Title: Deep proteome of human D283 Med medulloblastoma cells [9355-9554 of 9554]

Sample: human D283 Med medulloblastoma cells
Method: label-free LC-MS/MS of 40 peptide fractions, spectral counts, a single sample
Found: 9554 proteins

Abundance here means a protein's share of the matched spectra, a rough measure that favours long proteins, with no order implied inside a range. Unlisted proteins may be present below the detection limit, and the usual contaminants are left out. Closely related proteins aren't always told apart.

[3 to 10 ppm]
ACYP2, Acylphosphatase-2
ADGRL3, Adhesion G protein-coupled receptor L3
ADSS1, Adenylosuccinate synthetase isozyme 1
ALDOC, Fructose-bisphosphate aldolase C
AMY2A/AMY2B, Pancreatic alpha-amylase
ANKRD13D, Ankyrin repeat domain-containing protein 13D
AOC1, Diamine oxidase [copper-containing]
AP1S1, AP-1 complex subunit sigma-1A
AP1S3, AP-1 complex subunit sigma-3
AR, Androgen receptor
ARAP3, Arf-GAP with Rho-GAP domain, ANK repeat and PH domain-containing protein 3
ARHGAP20, Rho GTPase-activating protein 20
ARHGAP26, Rho GTPase-activating protein 26
ARHGEF9, Rho guanine nucleotide exchange factor 9
ART3, Ecto-ADP-ribosyltransferase 3
ASB8, Ankyrin repeat and SOCS box protein 8
ATP2B2, Plasma membrane calcium-transporting ATPase 2
B4GALT6, Beta-1,4-galactosyltransferase 6
BFAR, Bifunctional apoptosis regulator
BLOC1S6, Biogenesis of lysosome-related organelles complex 1 subunit 6
BOLA1, BolA-like protein 1
BRD3OS, Uncharacterized protein BRD3OS
BTN3A1, Butyrophilin subfamily 3 member A1
C1orf226, Uncharacterized protein C1orf226
CACNA1E, Voltage-dependent R-type calcium channel subunit alpha-1E
CARMIL2, Capping protein, Arp2/3 and myosin-I linker protein 2
CCDC57, Coiled-coil domain-containing protein 57
CCDC71L, Coiled-coil domain-containing protein 71L
CCNE1, G1/S-specific cyclin-E1
CD70, CD70 antigen
CDH19, Cadherin-19
CDNF, Cerebral dopamine neurotrophic factor
CEP70, Centrosomal protein of 70 kDa
CLCN2, Chloride channel protein 2
CLDN2, Claudin-2
CLIP2, CAP-Gly domain-containing linker protein 2
COL1A2, Collagen alpha-2(I) chain
CPN1, Carboxypeptidase N catalytic chain
CRABP1, Cellular retinoic acid-binding protein 1
CREB3, Cyclic AMP-responsive element-binding protein 3
CTSK, Cathepsin K
DAGLA, Diacylglycerol lipase-alpha
DBP, D site-binding protein
DDR1, Epithelial discoidin domain-containing receptor 1
DGCR6, Protein DGCR6
DNAH1, Dynein axonemal heavy chain 1
DNAH5, Dynein axonemal heavy chain 5
DNER, Delta and Notch-like epidermal growth factor-related receptor
DNHD1, Dynein heavy chain domain-containing protein 1
DUSP7, Dual specificity protein phosphatase 7
EDEM1, ER degradation-enhancing alpha-mannosidase-like protein 1
EGR1, Early growth response protein 1
ENDOV, Endonuclease V
EPDR1, Mammalian ependymin-related protein 1
EPHA8, Ephrin type-A receptor 8
FAM200A, Protein FAM200A
FAM50B, Protein FAM50B
FAM89A, Protein FAM89A
FAS, Tumor necrosis factor receptor superfamily member 6
FBXO25, F-box only protein 25
FBXO34, F-box only protein 34
FNIP2, Folliculin-interacting protein 2
FRMD3, FERM domain-containing protein 3
GFRA1, GDNF family receptor alpha-1
GLTP, Glycolipid transfer protein
GNAI1, Guanine nucleotide-binding protein G(i) subunit alpha-1
GPM6A, Neuronal membrane glycoprotein M6-a
GRK1, Rhodopsin kinase GRK1
GSKIP, GSK3B-interacting protein
GUCY1B1, Guanylate cyclase soluble subunit beta-1
HGD, Homogentisate 1,2-dioxygenase
HIPK2, Homeodomain-interacting protein kinase 2
HMCN2, Hemicentin-2
HOXA13, Homeobox protein Hox-A13
HSPA6, Heat shock 70 kDa protein 6
IGFBP2, Insulin-like growth factor-binding protein 2
IQSEC2, IQ motif and SEC7 domain-containing protein 2
ISG15, Ubiquitin-like protein ISG15
ISL1, Insulin gene enhancer protein ISL-1
ITGB3, Integrin beta-3
KCNH8, Voltage-gated delayed rectifier potassium channel KCNH8
KCNJ5, G protein-activated inward rectifier potassium channel 4
KCNN2, Small conductance calcium-activated potassium channel protein 2
KCTD2, BTB/POZ domain-containing protein KCTD2
KLC3, Kinesin light chain 3
KLF5, Krueppel-like factor 5
KLF7, Krueppel-like factor 7
KLHL13, Kelch-like protein 13
KLHL14, Kelch-like protein 14
KRT18, Keratin, type I cytoskeletal 18
LCP2, Lymphocyte cytosolic protein 2
LINS1, Protein Lines homolog 1
MAGED4, Melanoma-associated antigen D4
MAGEL2, MAGE-like protein 2
MAN2B2, Epididymis-specific alpha-mannosidase
MAPKAPK3, MAP kinase-activated protein kinase 3
MATCAP1, Microtubule-associated tyrosine carboxypeptidase 1
MCUB, Calcium uniporter regulatory subunit MCUb, mitochondrial
MDFIC, MyoD family inhibitor domain-containing protein
MDGA1, MAM domain-containing glycosylphosphatidylinositol anchor protein 1
MEF2A, Myocyte-specific enhancer factor 2A
MEGF9, Multiple epidermal growth factor-like domains protein 9
MFSD9, Major facilitator superfamily domain-containing protein 9
MKKS, Molecular chaperone MKKS
MSN, Moesin
MSX1, Homeobox protein MSX-1
MTF1, Metal regulatory transcription factor 1
MYH1, Myosin-1
MYLK3, Myosin light chain kinase 3
NAT9, Alpha/beta-tubulin-N-acetyltransferase 9
NEU3, Sialidase-3
NEXN, Nexilin
NFE2L2, Nuclear factor erythroid 2-related factor 2
NFYB, Nuclear transcription factor Y subunit beta
NICN1, Nicolin-1
NR1H3, Oxysterols receptor LXR-alpha
NR3C2, Mineralocorticoid receptor
NR4A2, Nuclear receptor subfamily 4 group A member 2
NUAK1, NUAK family SNF1-like kinase 1
NUDT18, 8-oxo-dGDP phosphatase NUDT18
NXT2, NTF2-related export protein 2
ODC1, Ornithine decarboxylase
OPCML, Opioid-binding protein/cell adhesion molecule
P2RX4, P2X purinoceptor 4
PALM3, Paralemmin-3
PCDHGB1, Protocadherin gamma-B1
PIDD1, p53-induced death domain-containing protein 1
PIF1, ATP-dependent DNA helicase PIF1
PJA1, E3 ubiquitin-protein ligase Praja-1
PLPP4, Phospholipid phosphatase 4
POP5, Ribonuclease P/MRP protein subunit POP5
PPFIA2, Liprin-alpha-2
PPP1R3D, Protein phosphatase 1 regulatory subunit 3D
PRICKLE3, Prickle planar cell polarity protein 3
PRKCB, Protein kinase C beta type
PRRG1, Transmembrane gamma-carboxyglutamic acid protein 1
RASSF10, Ras association domain-containing protein 10
RASSF3, Ras association domain-containing protein 3
RDH12, Retinol dehydrogenase 12
RGR, RPE-retinal G protein-coupled receptor
RGS7, Regulator of G-protein signaling 7
RHBDF1, Inactive rhomboid protein 1
RIMKLB, Beta-citrylglutamate synthase B
RNF145, RING finger protein 145
S100A8, Protein S100-A8
S100A9, Protein S100-A9
S1PR1, Sphingosine 1-phosphate receptor 1
SC5D, Lathosterol oxidase
SCG3, Secretogranin-3
SEC22C, Vesicle-trafficking protein SEC22c
SEMA3B, Semaphorin-3B
SERPINI1, Neuroserpin
SESN1, Sestrin-1
SETD6, N-lysine methyltransferase SETD6
SFI1, Protein SFI1 homolog
SLC1A2, Excitatory amino acid transporter 2
SLC35D1, Nucleotide sugar transporter SLC35D1
SLC66A3, Solute carrier family 66 member 3
SLC7A6OS, Probable RNA polymerase II nuclear localization protein SLC7A6OS
SLC9A7, Sodium/hydrogen exchanger 7
SMAD6, Mothers against decapentaplegic homolog 6
SMPD3, Sphingomyelin phosphodiesterase 3
SORCS1, VPS10 domain-containing receptor SorCS1
SOX21, Transcription factor SOX-21
SRRM3, Serine/arginine repetitive matrix protein 3
STK40, Serine/threonine-protein kinase 40
SYT2, Synaptotagmin-2
TAF11, Transcription initiation factor TFIID subunit 11
TCEANC, Transcription elongation factor A N-terminal and central domain-containing protein
TMEM167B, Protein kish-B
TMEM98, Transmembrane protein 98
TOMM6, Mitochondrial import receptor subunit TOM6 homolog
TPRX1, Tetra-peptide repeat homeobox protein 1
TRAM1L1, Translocating chain-associated membrane protein 1-like 1
TRDMT1, tRNA (cytosine(38)-C(5))-methyltransferase
UBL3, Ubiquitin-like protein 3
USF3, Basic helix-loop-helix domain-containing protein USF3
WDPCP, WD repeat-containing and planar cell polarity effector protein fritz homolog
YDJC, Carbohydrate deacetylase
YPEL1/YPEL2, Protein yippee-like 1
YWHAH, 14-3-3 protein eta
ZC3H12C, Probable ribonuclease ZC3H12C
ZFP41, Zinc finger protein 41 homolog
ZKSCAN7, Zinc finger protein with KRAB and SCAN domains 7
ZNF140, Zinc finger protein 140
ZNF18, Zinc finger protein 18
ZNF25, Zinc finger protein 25
ZNF273, Zinc finger protein 273
ZNF283, Zinc finger protein 283
ZNF471, Zinc finger protein 471
ZNF510, Zinc finger protein 510
ZNF516, Zinc finger protein 516
ZNF559, Zinc finger protein 559
ZNF565, Zinc finger protein 565
ZNF621, Zinc finger protein 621
ZNF729, Zinc finger protein 729
ZNF738, Zinc finger protein 738
ZNF778, Zinc finger protein 778
ZNF785, Zinc finger protein 785
ZSWIM7, Zinc finger SWIM domain-containing protein 7